Title: Phenylalanine--tRNA ligase, mitochondrial (fars2) in Danio rerio

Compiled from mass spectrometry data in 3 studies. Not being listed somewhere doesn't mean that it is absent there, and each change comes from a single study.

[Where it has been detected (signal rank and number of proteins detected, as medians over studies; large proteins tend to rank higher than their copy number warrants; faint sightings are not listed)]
liver | no. 2200 of 5200 (1 study)
atrium | no. 2300 of 5300 (1 study)
PAC2 cells | no. 2500 of 6400 (1 study)
ventricle | no. 2400 of 5000 (1 study)